Caenorhabditis elegans hpo-5, GPI transamidase component PIG-S

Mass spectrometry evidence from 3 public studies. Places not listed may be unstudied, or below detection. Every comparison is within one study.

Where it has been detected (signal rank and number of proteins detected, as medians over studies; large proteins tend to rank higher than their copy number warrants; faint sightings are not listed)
- young adult [no. 3500 of 5400 (1 study)]

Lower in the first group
- UV-B (60 mJ/cm2, 6 h) vs mock treatment — whole L1 larvae of Caenorhabditis elegans (wild type N2) — 1.8× (n=5)
- UV-B (60 mJ/cm2, 6 h) vs mock treatment — whole L1 larvae of Caenorhabditis elegans lin-52(n771) mutants — 1.6× (n=5)
- day 5 vs day 1 of adulthood, wild type — whole adult C. elegans worms — 2.1× (n=4)